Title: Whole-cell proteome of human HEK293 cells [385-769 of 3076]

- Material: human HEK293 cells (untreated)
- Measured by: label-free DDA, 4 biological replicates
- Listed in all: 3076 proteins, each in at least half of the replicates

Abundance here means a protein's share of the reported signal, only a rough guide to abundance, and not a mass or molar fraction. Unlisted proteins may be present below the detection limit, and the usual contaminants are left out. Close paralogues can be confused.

385. FLNA – Filamin-A; 0.053%
386. MCM6 – DNA replication licensing factor MCM6; 0.053%
387. PEPD – Xaa-Pro dipeptidase; 0.053%
388. IGF2BP1 – Insulin-like growth factor 2 mRNA-binding protein 1; 0.052%
389. HMGB3 – High mobility group protein B3; 0.052%
390. CBX3 – Chromobox protein homolog 3; 0.052%
391. EIF3E – Eukaryotic translation initiation factor 3 subunit E; 0.052%
392. FARSA – Phenylalanine--tRNA ligase alpha subunit; 0.052%
393. CSDE1 – Cold shock domain-containing protein E1; 0.052%
394. DNAJA2 – DnaJ homolog subfamily A member 2; 0.052%
395. MTCH2 – Mitochondrial carrier homolog 2; 0.051%
396. CKMT1A – Creatine kinase U-type, mitochondrial; 0.051%
397. MCM4 – DNA replication licensing factor MCM4; 0.051%
398. MYL6 – Myosin light polypeptide 6; 0.051%
399. PSMD3 – 26S proteasome non-ATPase regulatory subunit 3; 0.051%
400. DDX21 – Nucleolar RNA helicase 2; 0.051%
401. ATP1A1 – Sodium/potassium-transporting ATPase subunit alpha-1; 0.051%
402. UBE2D3/UBE2D2 – Ubiquitin-conjugating enzyme E2 D3; 0.051%
403. DNPH1 – 5-hydroxymethyl-dUMP N-hydrolase; 0.051%
404. GDI1 – Rab GDP dissociation inhibitor alpha; 0.05%
405. HADHA – Trifunctional enzyme subunit alpha, mitochondrial; 0.05%
406. KHDRBS1 – KH domain-containing, RNA-binding, signal transduction-associated protein 1; 0.05%
407. SAR1A – Small COPII coat GTPase SAR1A; 0.05%
408. PSMD11 – 26S proteasome non-ATPase regulatory subunit 11; 0.049%
409. TUBA1A/TUBA3D/TUBA3C/… – Tubulin alpha-1A chain; 0.049%
410. AGK – Acylglycerol kinase, mitochondrial; 0.049%
411. EIF4G1 – Eukaryotic translation initiation factor 4 gamma 1; 0.049%
412. PFDN2 – Prefoldin subunit 2; 0.049%
413. TMED9 – Transmembrane emp24 domain-containing protein 9; 0.049%
414. RAB7A – Ras-related protein Rab-7a; 0.048%
415. PSMA3 – Proteasome subunit alpha type-3; 0.048%
416. PSMC4 – 26S proteasome regulatory subunit 6B; 0.048%
417. ATP5PO – ATP synthase peripheral stalk subunit OSCP, mitochondrial; 0.048%
418. SF3B3 – Splicing factor 3B subunit 3; 0.047%
419. ATP5F1C – ATP synthase F(1) complex subunit gamma, mitochondrial; 0.047%
420. BOLA2 – BolA-like protein 2; 0.047%
421. DNAJA1 – DnaJ homolog subfamily A member 1; 0.047%
422. DDT/DDTL – D-dopachrome decarboxylase; 0.047%
423. PRKCSH – Glucosidase 2 subunit beta; 0.047%
424. EFTUD2 – 116 kDa U5 small nuclear ribonucleoprotein component; 0.047%
425. PRPF19 – Pre-mRNA-processing factor 19; 0.047%
426. ANP32E – Acidic leucine-rich nuclear phosphoprotein 32 family member E; 0.047%
427. RUVBL2 – RuvB-like 2; 0.047%
428. RUVBL1 – RuvB-like 1; 0.046%
429. DDOST – Dolichyl-diphosphooligosaccharide--protein glycosyltransferase 48 kDa subunit; 0.046%
430. ATP1B3 – Sodium/potassium-transporting ATPase subunit beta-3; 0.046%
431. VDAC3 – Non-selective voltage-gated ion channel VDAC3; 0.046%
432. ATP5F1D – ATP synthase F(1) complex subunit delta, mitochondrial; 0.046%
433. COPA – Coatomer subunit alpha; 0.046%
434. YWHAH – 14-3-3 protein eta; 0.046%
435. HAT1 – Histone acetyltransferase type B catalytic subunit; 0.046%
436. CTSD – Cathepsin D; 0.046%
437. SDHA – Succinate dehydrogenase [ubiquinone] flavoprotein subunit, mitochondrial; 0.046%
438. NAP1L4 – Nucleosome assembly protein 1-like 4; 0.046%
439. UBE2V1 – Ubiquitin-conjugating enzyme E2 variant 1; 0.046%
440. RANGAP1 – Ran GTPase-activating protein 1; 0.046%
441. CAND1 – Cullin-associated NEDD8-dissociated protein 1; 0.046%
442. EIF2S1 – Eukaryotic translation initiation factor 2 subunit 1; 0.046%
443. SAE1 – SUMO-activating enzyme subunit 1; 0.046%
444. EPRS1 – Bifunctional glutamate/proline--tRNA ligase; 0.045%
445. RARS1 – Arginine--tRNA ligase, cytoplasmic; 0.045%
446. EIF2S3/EIF2S3B – Eukaryotic translation initiation factor 2 subunit 3; 0.045%
447. SNRPD2 – Small nuclear ribonucleoprotein Sm D2; 0.045%
448. MYH9 – Myosin-9; 0.045%
449. LTA4H – Leukotriene A-4 hydrolase; 0.045%
450. XPO1 – Exportin-1; 0.045%
451. SNRPF – Small nuclear ribonucleoprotein F; 0.045%
452. VCL – Vinculin; 0.045%
453. API5 – Apoptosis inhibitor 5; 0.045%
454. CBS – Cystathionine beta-synthase; 0.045%
455. NUDC – Nuclear migration protein nudC; 0.044%
456. EIF3B – Eukaryotic translation initiation factor 3 subunit B; 0.044%
457. PTPA – Serine/threonine-protein phosphatase 2A activator; 0.044%
458. PREP – Prolyl endopeptidase; 0.044%
459. MCM3 – DNA replication licensing factor MCM3; 0.044%
460. EIF3I – Eukaryotic translation initiation factor 3 subunit I; 0.044%
461. UQCRFS1 – Cytochrome b-c1 complex subunit Rieske, mitochondrial; 0.044%
462. MT-CO2 – Cytochrome c oxidase subunit 2; 0.043%
463. FEN1 – Flap endonuclease 1; 0.043%
464. AIFM1 – Apoptosis-inducing factor 1, mitochondrial; 0.043%
465. TOMM40 – Mitochondrial import receptor subunit TOM40 homolog; 0.043%
466. ECHS1 – Enoyl-CoA hydratase, mitochondrial; 0.042%
467. PSMC5 – 26S proteasome regulatory subunit 8; 0.042%
468. EIF4A3 – Eukaryotic initiation factor 4A-III; 0.042%
469. DHX9 – ATP-dependent RNA helicase A; 0.042%
470. POLR2H – DNA-directed RNA polymerases I, II, and III subunit RPABC3; 0.042%
471. PSMB4 – Proteasome subunit beta type-4; 0.042%
472. APEX1 – DNA repair nuclease/redox regulator APEX1; 0.042%
473. HSPA4L – Heat shock 70 kDa protein 4L; 0.042%
474. BUB3 – Mitotic checkpoint protein BUB3; 0.042%
475. GMFB – Glia maturation factor beta; 0.041%
476. PSMB1 – Proteasome subunit beta type-1; 0.041%
477. HNRNPL – Heterogeneous nuclear ribonucleoprotein L; 0.041%
478. LRPPRC – Leucine-rich PPR motif-containing protein, mitochondrial; 0.041%
479. PSMC6 – 26S proteasome regulatory subunit 10B; 0.041%
480. ARF4 – ADP-ribosylation factor 4; 0.041%
481. ESD – S-formylglutathione hydrolase; 0.041%
482. UBAP2L – Ubiquitin-associated protein 2-like; 0.041%
483. PSMB5 – Proteasome subunit beta type-5; 0.04%
484. MARCKS – Myristoylated alanine-rich C-kinase substrate; 0.04%
485. HNRNPA3 – Heterogeneous nuclear ribonucleoprotein A3; 0.04%
486. SRSF6 – Serine/arginine-rich splicing factor 6; 0.04%
487. SNU13 – NHP2-like protein 1; 0.04%
488. TLN1 – Talin-1; 0.04%
489. COX5B – Cytochrome c oxidase subunit 5B, mitochondrial; 0.04%
490. NUP93 – Nuclear pore complex protein Nup93; 0.04%
491. BSG – Basigin; 0.04%
492. ATP5PD – ATP synthase peripheral stalk subunit d, mitochondrial; 0.04%
493. RCC1 – Regulator of chromosome condensation; 0.04%
494. ELAVL1 – ELAV-like protein 1; 0.04%
495. DRG1 – Developmentally-regulated GTP-binding protein 1; 0.04%
496. BCAS2 – Pre-mRNA-splicing factor SPF27; 0.04%
497. RPN2 – Dolichyl-diphosphooligosaccharide--protein glycosyltransferase subunit 2; 0.039%
498. RHOA – Transforming protein RhoA; 0.039%
499. ASNS – Asparagine synthetase [glutamine-hydrolyzing]; 0.039%
500. ACTR3 – Actin-related protein 3; 0.039%
501. PSMA1 – Proteasome subunit alpha type-1; 0.039%
502. ADRM1 – Proteasomal ubiquitin receptor ADRM1; 0.039%
503. HYOU1 – Hypoxia up-regulated protein 1; 0.039%
504. HDAC2 – Histone deacetylase 2; 0.039%
505. HSD17B4 – Peroxisomal multifunctional enzyme type 2; 0.039%
506. TPM3 – Tropomyosin alpha-3 chain; 0.039%
507. PSMF1 – Proteasome inhibitor PI31 subunit; 0.038%
508. HSD17B12 – Very-long-chain 3-oxoacyl-CoA reductase; 0.038%
509. UFM1 – Ubiquitin-fold modifier 1; 0.038%
510. COX4I1 – Cytochrome c oxidase subunit 4 isoform 1, mitochondrial; 0.038%
511. SNRNP200 – U5 small nuclear ribonucleoprotein 200 kDa helicase; 0.038%
512. ERP29 – Endoplasmic reticulum resident protein 29; 0.038%
513. NOLC1 – Nucleolar and coiled-body phosphoprotein 1; 0.038%
514. DNAJC8 – DnaJ homolog subfamily C member 8; 0.038%
515. SRSF2 – Serine/arginine-rich splicing factor 2; 0.038%
516. ADSS2 – Adenylosuccinate synthetase isozyme 2; 0.038%
517. ATP2A2 – Sarcoplasmic/endoplasmic reticulum calcium ATPase 2; 0.038%
518. EIF6 – Eukaryotic translation initiation factor 6; 0.038%
519. EIF3A – Eukaryotic translation initiation factor 3 subunit A; 0.038%
520. TXN2 – Thioredoxin, mitochondrial; 0.038%
521. PFAS – Phosphoribosylformylglycinamidine synthase; 0.037%
522. CALU – Calumenin; 0.037%
523. CCDC124 – Coiled-coil domain-containing protein 124; 0.037%
524. DUT – Deoxyuridine 5'-triphosphate nucleotidohydrolase, mitochondrial; 0.037%
525. CNPY2 – Protein canopy homolog 2; 0.037%
526. PSMD2 – 26S proteasome non-ATPase regulatory subunit 2; 0.037%
527. SUGT1 – Protein SGT1 homolog; 0.037%
528. PABPC1 – Polyadenylate-binding protein 1; 0.037%
529. HDGF – Hepatoma-derived growth factor; 0.037%
530. DNAJC7 – DnaJ homolog subfamily C member 7; 0.037%
531. MCM2 – DNA replication licensing factor MCM2; 0.037%
532. HNRNPAB – Heterogeneous nuclear ribonucleoprotein A/B; 0.037%
533. PGLS – 6-phosphogluconolactonase; 0.037%
534. TOMM22 – Mitochondrial import receptor subunit TOM22 homolog; 0.037%
535. SKP1 – S-phase kinase-associated protein 1; 0.037%
536. RAB5C – Ras-related protein Rab-5C; 0.037%
537. RTRAF – RNA transcription, translation and transport factor protein; 0.036%
538. DDB1 – DNA damage-binding protein 1; 0.036%
539. RPL15 – Large ribosomal subunit protein eL15; 0.036%
540. RBM8A – RNA-binding protein 8A; 0.036%
541. CPSF6 – Cleavage and polyadenylation specificity factor subunit 6; 0.036%
542. IPO9 – Importin-9; 0.036%
543. BZW1 – eIF5-mimic protein 2; 0.036%
544. DEK – Protein DEK; 0.036%
545. ELOB – Elongin-B; 0.036%
546. EEF1E1 – Eukaryotic translation elongation factor 1 epsilon-1; 0.036%
547. EDF1 – Endothelial differentiation-related factor 1; 0.036%
548. FDPS – Farnesyl pyrophosphate synthase; 0.036%
549. FHL1 – Four and a half LIM domains protein 1; 0.036%
550. PIN4 – Peptidyl-prolyl cis-trans isomerase NIMA-interacting 4; 0.036%
551. SYAP1 – Synapse-associated protein 1; 0.036%
552. EIF3F – Eukaryotic translation initiation factor 3 subunit F; 0.035%
553. MCM7 – DNA replication licensing factor MCM7; 0.035%
554. ATP5PB – ATP synthase peripheral stalk subunit b, mitochondrial; 0.035%
555. EIF3K – Eukaryotic translation initiation factor 3 subunit K; 0.035%
556. SLC25A11 – Mitochondrial 2-oxoglutarate/malate carrier protein; 0.035%
557. PGM1 – Phosphoglucomutase-1; 0.035%
558. MTAP – S-methyl-5'-thioadenosine phosphorylase; 0.035%
559. UBE2M – NEDD8-conjugating enzyme Ubc12; 0.035%
560. GTF2I – General transcription factor II-I; 0.035%
561. TXNDC5 – Thioredoxin domain-containing protein 5; 0.035%
562. TFG – Protein TFG; 0.035%
563. EIF3D – Eukaryotic translation initiation factor 3 subunit D; 0.035%
564. CLIC4 – Chloride intracellular channel protein 4; 0.035%
565. RAB10 – Ras-related protein Rab-10; 0.035%
566. TNPO1 – Transportin-1; 0.035%
567. EIF5 – Eukaryotic translation initiation factor 5; 0.035%
568. CRKL – Crk-like protein; 0.034%
569. SRP9 – Signal recognition particle 9 kDa protein; 0.034%
570. LUC7L2 – Putative RNA-binding protein Luc7-like 2; 0.034%
571. NPEPPS – Puromycin-sensitive aminopeptidase; 0.034%
572. DDX1 – ATP-dependent RNA helicase DDX1; 0.034%
573. HDLBP – Vigilin; 0.034%
574. PSMD13 – 26S proteasome non-ATPase regulatory subunit 13; 0.034%
575. GOT1 – Aspartate aminotransferase, cytoplasmic; 0.034%
576. PABPN1 – Polyadenylate-binding protein 2; 0.034%
577. SP1 – Transcription factor Sp1; 0.034%
578. HSBP1 – Heat shock factor-binding protein 1; 0.034%
579. DSTN – Destrin; 0.034%
580. PSMD8 – 26S proteasome non-ATPase regulatory subunit 8; 0.033%
581. CDK1 – Cyclin-dependent kinase 1; 0.033%
582. HYPK – Huntingtin-interacting protein K; 0.033%
583. EIF3G – Eukaryotic translation initiation factor 3 subunit G; 0.033%
584. NSDHL – Sterol-4-alpha-carboxylate 3-dehydrogenase, decarboxylating; 0.033%
585. HCFC1 – Host cell factor 1; 0.033%
586. RPA1 – Replication protein A 70 kDa DNA-binding subunit; 0.033%
587. RDX – Radixin; 0.033%
588. LARS1 – Leucine--tRNA ligase, cytoplasmic; 0.033%
589. KARS1 – Lysine--tRNA ligase; 0.033%
590. PSMC1 – 26S proteasome regulatory subunit 4; 0.033%
591. DLD – Dihydrolipoyl dehydrogenase, mitochondrial; 0.033%
592. MPST – 3-mercaptopyruvate sulfurtransferase; 0.033%
593. DYNC1H1 – Cytoplasmic dynein 1 heavy chain 1; 0.033%
594. GRHPR – Glyoxylate reductase/hydroxypyruvate reductase; 0.033%
595. TMSB4X – Thymosin beta-4; 0.033%
596. XPO5 – Exportin-5; 0.033%
597. PDHB – Pyruvate dehydrogenase E1 component subunit beta, mitochondrial; 0.033%
598. RAD23A – UV excision repair protein RAD23 homolog A; 0.032%
599. GLOD4 – Glyoxalase domain-containing protein 4; 0.032%
600. CNBP – CCHC-type zinc finger nucleic acid binding protein; 0.032%
601. SDCBP – Syntenin-1; 0.032%
602. BCAP31 – B-cell receptor-associated protein 31; 0.032%
603. FAU – Ubiquitin-like FUBI-ribosomal protein eS30 fusion protein; 0.032%
604. CDKN2A – Cyclin-dependent kinase inhibitor 2A; 0.032%
605. PNP – Purine nucleoside phosphorylase; 0.032%
606. TTLL12 – Tubulin--tyrosine ligase-like protein 12; 0.032%
607. FLNB – Filamin-B; 0.032%
608. SF3B2 – Splicing factor 3B subunit 2; 0.032%
609. MAGOH – Protein mago nashi homolog; 0.031%
610. SF3A3 – Splicing factor 3A subunit 3; 0.031%
611. TMEM33 – Transmembrane protein 33; 0.031%
612. CPNE3 – Copine-3; 0.031%
613. EIF3L – Eukaryotic translation initiation factor 3 subunit L; 0.031%
614. CSNK2A1/CSNK2A3 – Casein kinase II subunit alpha; 0.031%
615. SNW1 – SNW domain-containing protein 1; 0.031%
616. SPTAN1 – Spectrin alpha chain, non-erythrocytic 1; 0.031%
617. TBL3 – Transducin beta-like protein 3; 0.031%
618. ALDOC – Fructose-bisphosphate aldolase C; 0.031%
619. ATXN10 – Ataxin-10; 0.031%
620. NUDT5 – ADP-sugar pyrophosphatase; 0.031%
621. MARCKSL1 – MARCKS-related protein; 0.031%
622. COPG1 – Coatomer subunit gamma-1; 0.031%
623. SARNP – SAP domain-containing ribonucleoprotein; 0.031%
624. ADH5 – Alcohol dehydrogenase class-3; 0.031%
625. LSM3 – U6 snRNA-associated Sm-like protein LSm3; 0.031%
626. PSMG1 – Proteasome assembly chaperone 1; 0.031%
627. PSMD4 – 26S proteasome non-ATPase regulatory subunit 4; 0.031%
628. GLUD1 – Glutamate dehydrogenase 1, mitochondrial; 0.031%
629. PYCR2 – Pyrroline-5-carboxylate reductase 2; 0.031%
630. PSMC2 – 26S proteasome regulatory subunit 7; 0.03%
631. SEPTIN11 – Septin-11; 0.03%
632. HARS1 – Histidine--tRNA ligase, cytoplasmic; 0.03%
633. TXNDC17 – Thioredoxin domain-containing protein 17; 0.03%
634. CAD – Multifunctional protein CAD; 0.03%
635. YARS1 – Tyrosine--tRNA ligase, cytoplasmic; 0.03%
636. SDHB – Succinate dehydrogenase [ubiquinone] iron-sulfur subunit, mitochondrial; 0.03%
637. PRPF8 – Pre-mRNA-processing-splicing factor 8; 0.03%
638. ANXA6 – Annexin A6; 0.03%
639. IQGAP1 – Ras GTPase-activating-like protein IQGAP1; 0.03%
640. CAPZB – F-actin-capping protein subunit beta; 0.03%
641. DPY30 – Protein dpy-30 homolog; 0.03%
642. MYDGF – Myeloid-derived growth factor; 0.03%
643. HNRNPH3 – Heterogeneous nuclear ribonucleoprotein H3; 0.03%
644. VARS1 – Valine--tRNA ligase; 0.03%
645. CIRBP – Cold-inducible RNA-binding protein; 0.03%
646. NUDT21 – Cleavage and polyadenylation specificity factor subunit 5; 0.029%
647. UQCRC2 – Cytochrome b-c1 complex subunit 2, mitochondrial; 0.029%
648. RNPEP – Aminopeptidase B; 0.029%
649. ALDH1B1 – Aldehyde dehydrogenase X, mitochondrial; 0.029%
650. IFT27 – Intraflagellar transport protein 27 homolog; 0.029%
651. HMGCS1 – Hydroxymethylglutaryl-CoA synthase, cytoplasmic; 0.029%
652. ARMT1 – Damage-control phosphatase ARMT1; 0.029%
653. PPP1CC – Serine/threonine-protein phosphatase PP1-gamma catalytic subunit; 0.029%
654. IDH3A – Isocitrate dehydrogenase [NAD] subunit alpha, mitochondrial; 0.029%
655. ARPC4 – Actin-related protein 2/3 complex subunit 4; 0.029%
656. BCCIP – BRCA2 and CDKN1A-interacting protein; 0.029%
657. ARCN1 – Coatomer subunit delta; 0.029%
658. RBMX/RBMXL1 – RNA-binding motif protein, X chromosome; 0.029%
659. MCM5 – DNA replication licensing factor MCM5; 0.029%
660. SLC25A13 – Electrogenic aspartate/glutamate antiporter SLC25A13, mitochondrial; 0.029%
661. SRM – Spermidine synthase; 0.029%
662. IPO4 – Importin-4; 0.029%
663. RPL12 – Large ribosomal subunit protein uL11; 0.029%
664. DAZAP1 – DAZ-associated protein 1; 0.029%
665. DCTPP1 – dCTP pyrophosphatase 1; 0.029%
666. SARS1 – Serine--tRNA ligase, cytoplasmic; 0.028%
667. GNB1 – Guanine nucleotide-binding protein G(I)/G(S)/G(T) subunit beta-1; 0.028%
668. RBM39 – RNA-binding protein 39; 0.028%
669. PSMD1 – 26S proteasome non-ATPase regulatory subunit 1; 0.028%
670. DLAT – Dihydrolipoyllysine-residue acetyltransferase component of pyruvate dehydrogenase complex, mitochondrial; 0.028%
671. SRSF3 – Serine/arginine-rich splicing factor 3; 0.028%
672. APMAP – Adipocyte plasma membrane-associated protein; 0.028%
673. DHFR – Dihydrofolate reductase; 0.028%
674. PDHA1 – Pyruvate dehydrogenase E1 component subunit alpha, somatic form, mitochondrial; 0.028%
675. CAPNS1 – Calpain small subunit 1; 0.028%
676. COPB2 – Coatomer subunit beta'; 0.028%
677. TMED10 – Transmembrane emp24 domain-containing protein 10; 0.028%
678. ITPA – Inosine triphosphate pyrophosphatase; 0.028%
679. EIF2S2 – Eukaryotic translation initiation factor 2 subunit 2; 0.028%
680. PYGL – Glycogen phosphorylase, liver form; 0.028%
681. PITPNB – Phosphatidylinositol transfer protein beta isoform; 0.028%
682. EMD – Emerin; 0.028%
683. DHX15 – ATP-dependent RNA helicase DHX15; 0.028%
684. FLNC – Filamin-C; 0.028%
685. EIF3C/EIF3CL – Eukaryotic translation initiation factor 3 subunit C; 0.028%
686. ARL6IP5 – PRA1 family protein 3; 0.028%
687. CAPZA2 – F-actin-capping protein subunit alpha-2; 0.028%
688. SF3B4 – Splicing factor 3B subunit 4; 0.028%
689. MCTS1 – Malignant T-cell-amplified sequence 1; 0.028%
690. RANBP3 – Ran-binding protein 3; 0.028%
691. GRWD1 – Glutamate-rich WD repeat-containing protein 1; 0.028%
692. CUTA – Protein CutA; 0.028%
693. VBP1 – Prefoldin subunit 3; 0.027%
694. ELOC – Elongin-C; 0.027%
695. DNAJB1 – DnaJ homolog subfamily B member 1; 0.027%
696. PIN1 – Peptidyl-prolyl cis-trans isomerase NIMA-interacting 1; 0.027%
697. SNRPA1 – U2 small nuclear ribonucleoprotein A'; 0.027%
698. CAPZA1 – F-actin-capping protein subunit alpha-1; 0.027%
699. RAP1B/RAP1BL – Ras-related protein Rap-1b; 0.027%
700. TOMM6 – Mitochondrial import receptor subunit TOM6 homolog; 0.027%
701. HUWE1 – E3 ubiquitin-protein ligase HUWE1; 0.027%
702. KPNA6 – Importin subunit alpha-7; 0.027%
703. TMX1 – Thioredoxin-related transmembrane protein 1; 0.027%
704. RTCB – RNA-splicing ligase RtcB homolog; 0.027%
705. ILF3 – Interleukin enhancer-binding factor 3; 0.027%
706. ACADM – Medium-chain specific acyl-CoA dehydrogenase, mitochondrial; 0.027%
707. CD81 – CD81 antigen; 0.027%
708. OTUB1 – Ubiquitin thioesterase OTUB1; 0.027%
709. PRKDC – DNA-dependent protein kinase catalytic subunit; 0.027%
710. RTN3 – Reticulon-3; 0.027%
711. ATP5PF – ATP synthase peripheral stalk subunit F6, mitochondrial; 0.027%
712. ZNF207 – BUB3-interacting and GLEBS motif-containing protein ZNF207; 0.026%
713. SF3B1 – Splicing factor 3B subunit 1; 0.026%
714. LAP3 – Cytosol aminopeptidase; 0.026%
715. WARS1 – Tryptophan--tRNA ligase, cytoplasmic; 0.026%
716. SNRPN/SNRPB – Small nuclear ribonucleoprotein-associated protein N; 0.026%
717. NUP205 – Nuclear pore complex protein Nup205; 0.026%
718. DCTN2 – Dynactin subunit 2; 0.026%
719. HADHB – Trifunctional enzyme subunit beta, mitochondrial; 0.026%
720. ETFB – Electron transfer flavoprotein subunit beta; 0.026%
721. PAFAH1B2 – Platelet-activating factor acetylhydrolase IB subunit alpha2; 0.026%
722. SEPTIN7 – Septin-7; 0.026%
723. ALDH7A1 – Alpha-aminoadipic semialdehyde dehydrogenase; 0.026%
724. IARS1 – Isoleucine--tRNA ligase, cytoplasmic; 0.026%
725. JPT2 – Jupiter microtubule associated homolog 2; 0.026%
726. DNM1L – Dynamin-1-like protein; 0.026%
727. TYMS – Thymidylate synthase; 0.026%
728. SKIC8 – Superkiller complex protein 8; 0.025%
729. DYNLRB1 – Dynein light chain roadblock-type 1; 0.025%
730. IDE – Insulin-degrading enzyme; 0.025%
731. DARS1 – Aspartate--tRNA ligase, cytoplasmic; 0.025%
732. RPL32 – Large ribosomal subunit protein eL32; 0.025%
733. UBE2K – Ubiquitin-conjugating enzyme E2 K; 0.025%
734. TIMM8B – Mitochondrial import inner membrane translocase subunit Tim8 B; 0.025%
735. GNAS – Guanine nucleotide-binding protein G(s) subunit alpha isoforms XLas; 0.025%
736. PPIF – Peptidyl-prolyl cis-trans isomerase F, mitochondrial; 0.025%
737. SNRNP70 – U1 small nuclear ribonucleoprotein 70 kDa; 0.025%
738. IMMT – MICOS complex subunit MIC60; 0.025%
739. NARS1 – Asparagine--tRNA ligase, cytoplasmic; 0.025%
740. RPP30 – Ribonuclease P protein subunit p30; 0.025%
741. DDX6 – Probable ATP-dependent RNA helicase DDX6; 0.025%
742. ACP1 – Low molecular weight phosphotyrosine protein phosphatase; 0.025%
743. UCHL3 – Ubiquitin carboxyl-terminal hydrolase isozyme L3; 0.025%
744. CDV3 – Protein CDV3 homolog; 0.024%
745. MTX2 – Metaxin-2; 0.024%
746. ARPC2 – Actin-related protein 2/3 complex subunit 2; 0.024%
747. FH – Fumarate hydratase, mitochondrial; 0.024%
748. CTPS1 – CTP synthase 1; 0.024%
749. LUC7L3 – Luc7-like protein 3; 0.024%
750. RPA3 – Replication protein A 14 kDa subunit; 0.024%
751. EIF4B – Eukaryotic translation initiation factor 4B; 0.024%
752. ELAC2 – Zinc phosphodiesterase ELAC protein 2; 0.024%
753. HMGB2 – High mobility group protein B2; 0.024%
754. ACTN1 – Alpha-actinin-1; 0.024%
755. PYCR1 – Pyrroline-5-carboxylate reductase 1, mitochondrial; 0.024%
756. HNRNPR – Heterogeneous nuclear ribonucleoprotein R; 0.024%
757. ADSL – Adenylosuccinate lyase; 0.024%
758. POR – NADPH--cytochrome P450 reductase; 0.024%
759. HBS1L – HBS1-like protein; 0.024%
760. FAIM – Fas apoptotic inhibitory molecule 1; 0.024%
761. PICALM – Phosphatidylinositol-binding clathrin assembly protein; 0.024%
762. FBL – rRNA 2'-O-methyltransferase fibrillarin; 0.024%
763. FKBP3 – Peptidyl-prolyl cis-trans isomerase FKBP3; 0.024%
764. SRRT – Serrate RNA effector molecule homolog; 0.024%
765. USP14 – Ubiquitin carboxyl-terminal hydrolase 14; 0.024%
766. COPS3 – COP9 signalosome complex subunit 3; 0.024%
767. SOD1 – Superoxide dismutase [Cu-Zn]; 0.024%
768. PFDN1 – Prefoldin subunit 1; 0.023%
769. RIDA – 2-iminobutanoate/2-iminopropanoate deaminase; 0.023%